Rcan3 Calcipressin-3, Mus musculus

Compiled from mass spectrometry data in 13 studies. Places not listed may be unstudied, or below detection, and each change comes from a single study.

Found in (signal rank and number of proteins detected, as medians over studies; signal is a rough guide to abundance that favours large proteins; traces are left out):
- full-grown oocytes — rank 1900 of 4200 (1 study)
- primary neurons — rank 4000 of 9200 (1 study)
- mini-oocytes — rank 3400 of 6000 (1 study)
- retina — rank 3900 of 7300 (3 studies, 3800 to 4800)
- CD8+ T cells — rank 4200 of 7700 (1 study)
- pancreatic islets — rank 4600 of 8500 (2 studies, 4000 to 5100)
- brain — rank 5100 of 8300 (2 studies, 3900 to 6200)

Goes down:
- brain of C57BL/6J mice | 4 weeks vs 1 week of age | 1.8x (n=9)
- Lin-negative leukemia stem cells sorted from spleens of leukemic mice | Slc6a6 (TauT) knockout vs wild type | 1.5x (n=5)
- oocyte-like cells (mini-oocytes) induced in culture from mouse embryonic stem cells vs fully grown oocytes collected from ovaries of mice | 4F mini-oocytes (day 21) vs in vivo fully grown oocytes | 3.1x (n=3)
- oocyte-like cells (mini-oocytes) induced in culture from mouse embryonic stem cells vs fully grown oocytes collected from ovaries of mice | 8F mini-oocytes (day 21) vs in vivo fully grown oocytes | 2.7x (n=3)

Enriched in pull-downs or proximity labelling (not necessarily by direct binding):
- streptavidin pull-downs of APEX2-biotinylated proteins from the striatum of adult mice with Anxa1-Cre-targeted dopamine axons | Anxa1-Cre APEX2 pull-down vs Cre-negative control, Lrrk2 G2019S vehicle | quantified only in G2019S vehicle (n=3)
- streptavidin pull-downs of APEX2-biotinylated proteins from the substantia nigra pars compacta of adult mice with Anxa1-Cre-targeted dopamine neurons | Anxa1-Cre APEX2 pull-down vs Cre-negative control, Lrrk2 G2019S vehicle | quantified only in G2019S vehicle (n=3)